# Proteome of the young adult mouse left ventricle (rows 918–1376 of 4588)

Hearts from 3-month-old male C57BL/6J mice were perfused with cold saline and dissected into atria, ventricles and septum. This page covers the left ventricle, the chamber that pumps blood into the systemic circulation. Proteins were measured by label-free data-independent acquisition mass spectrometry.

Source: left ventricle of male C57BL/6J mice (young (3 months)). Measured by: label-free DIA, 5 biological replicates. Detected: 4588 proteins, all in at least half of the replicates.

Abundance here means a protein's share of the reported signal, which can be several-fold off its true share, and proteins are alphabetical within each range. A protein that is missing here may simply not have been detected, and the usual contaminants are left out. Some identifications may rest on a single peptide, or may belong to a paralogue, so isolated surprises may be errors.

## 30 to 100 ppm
Abcb10; Abcb7; Abhd14b; Abhd16a; Aco1; Acsf2; Acsf3; Actn1; Acy3; Adss1; Afg1l; Agk; Ago2; Aimp1; Akap1; Akr1a1; Akr1e2; Akt2; Aldh1b1.
Aldh9a1; Amacr; Anxa3; Ap1b1; Ap2a1; Ap2a2; Ap2m1; Ap2s1; Apeh; Apmap; Apoh; Appl1; Arpc5; As3mt; Atp4a; Atp6v0d1; Atp6v1e1; Atpaf1; Atpaf2.
Bcap31; Blvra; Bpgm; Bpnt1; Ca1; Ca14; Cacna2d1; Camk2a; Cand1; Cap1; Cap2; Capn1; Cars2; Cav2; Cavin2; Cbr2; Ccdc141; Ccdc90b; Cct5.
Cd300lg; Cdipt; Cebpzos; Cenpv; Chmp4b; Chpt1; Clic5; Clip1; Clpb; Clptm1; Cmpk2; Col6a6; Comt; Comtd1; Copa; Cops2; Coq3; Coq4; Coro6.
Cox7a2l; Cp; Cpped1; Cpq; Cpt1a; Cr1l; Crip2; Crk; Crkl; Cryz; Csnk2a1; Cyb5r1; Cyct; Cyth1; Dap3; Dcakd; Dctn1; Dctn2; Ddb1.
Ddost; Ddx1; Ddx6; Dhrs1; Dhrs7c; Dhx9; Dlg1; Dnajb4; Dnajc11; Dnm2; Dsg2; Dusp3; Dut; Dync1li1; Dysf; Echdc1; Ecsit; Efhd2; Eif2s3x.
Eif3a; Eif3b; Eif3d; Eif3e; Eif3f; Eif3g; Eif3h; Eif3l; Eif4a1; Eif4b; Eif4g1; Eif4h; Elavl1; Eloc; Entpd2; Ephx1; Eprs1; Erp29; Erp44.
Ezr; F2; Fah; Fahd1; Fbl; Fbln5; Fech; Fermt2; Fgf1; Fhl1; Flna; Fn1; Fscn1; Fsd2; Gars1; Gc; Gcat; Gcsh; Gimap4.
Glg1; Gmps; Gna11; Gpc1; Gpcpd1; Gpd2; Gps1; Gspt1; Gss; Gtf3c6; Guk1; H1-0; Hagh; Hars1; Hdac2; Hdhd5; Hdlbp; Hint3; Hmox2.
Hprt1; Hrg; Hspb2; Htra2; Iars1; Icam2; Ighm; Igkv6-17; Ilk; Impa2; Ipo5; Ipo7; Iqca1; Irgm1; Isca1; Iscu; Itpa; Itpr3; Ivns1abp.
Kras; Ktn1; Lama4; Lama5; Lamtor2; Lamtor3; Lancl1; Lars1; Lars2; Lbr; Lclat1; Lcp1; Limch1; Lmnb2; Lnpk; Lpcat3; Lrrc47; Lrrc59; Lsm3.
Luc7l2; Lyrm4; Macroh2a2; Maip1; Map7d1; Mapk1; Mapk12; Mapre1; Mars2; Mcts1; Mdp1; Mecr; Memo1; Mien1; Mipep; Mlip; Mmaa; Mmab; Mpv17.
Mrpl10; Mrpl11; Mrpl12; Mrpl15; Mrpl17; Mrpl18; Mrpl2; Mrpl22; Mrpl37; Mrpl38; Mrpl39; Mrpl4; Mrpl40; Mrpl44; Mrpl45; Mrpl47; Mrpl49; Mrpl53; Mrps2.
Mrps22; Mrps27; Mrps28; Mrps30; Mrps33; Mrps34; Mrps5; Msi2; Msrb3; Mtm1; Mvp; Myh14; Myl4; Myl6b; Myo18a; Myot; Mypn; Naca; Nadk2.
Nae1; Nagk; Nap1l4; Napa; Nars1; Ndufaf1; Nedd4; Nit1; Nlrx1; Nnt; Nrap; Nsf; Nucb1; Nudc; Nudt2; Nudt3; Nudt6; Nudt7; Nudt8.
Oplah; Osbpl1a; Oxnad1; Oxsr1; Pabpc1; Pafah1b1; Pakap; Palld; Palmd; Pcbd2; Pcyox1; Pdcd5; Pdcd6ip; Pdk4; Pdp1; Pea15; Perm1; Pfdn1; Pfkl.
Pfkp; Pgd; Phpt1; Pitpna; Pitpnb; Plaa; Plg; Plin2; Plp2; Pls3; Pnp; Pnpla8; Pnpt1; Poldip2; Popdc2; Por; Ppcs; Ppil1; Ppm1a.
Ppm1k; Ppme1; Ppp1r3a; Ppp2r5a; Preb; Prelp; Prep; Prkaa2; Prkaca; Prpf19; Prph; Psma2; Psma7; Psmb3; Psmb5; Psmc2; Psmc3; Psmd14; Psmd2.
Psmd3; Psmd6; Psmd8; Q8WUR0 (Protein C19orf12 homolog); Qars1; Rab12; Rab37; Rab3a; Rad23a; Ranbp1; Rbm24/Rbm38; Rbp1; Rdh14; Rheb; Rhot2; Rnh1; Rnpep; Rpl18a; Rpl29.
Rpl36a; Rpl37a; Rpl38; Rpl5; Rpn1; Rpn2; Rps11; Rps15; Rps21; Rps23; Rps28; Rps3a; Rrad; Rsu1; Rtn3; S100a13; Sacm1l; Sbds; Scarb2.
Scrn2; Scrn3; Sec11a; Sec22b; Sec23a; Septin11; Septin7; Septin8; Set; Sfpq; Sh3bgr; Sirt3; Sirt5; Slc25a51; Slc44a2; Smurf1; Snd1; Snrpd2; Snrpd3.
Snx2; Spag9; Spg7; Spryd4; Spta1; Srsf7; Steap4; Stk39; Supv3l1; Svil; Syne1; Syngr1; Synpo; Synpo2l; Tbrg4; Them4; Timm29; Timmdc1; Tm9sf2.
Tmem109; Tmem11; Tmem143; Tmem160; Tmem182; Tmem38a; Tmx1; Tmx2; Tollip; Tom1; Tom1l2; Tomm22; Tpd52l2; Tpm3; Tpp2; Trim54; Trnt1; Tsg101; Ttc38.
Tubb2a; Txndc12; Txnrd1; Txnrd2; U2af1; Ube2k; Ube3a; Ubxn1; Uqcc1; Uqcc5; Uso1; Usp9x; Vapa; Vars1; Vps25; Vps36; Vps4a; Vwa5a; Wbp2.
Xdh; Xirp1; Zcwpw1.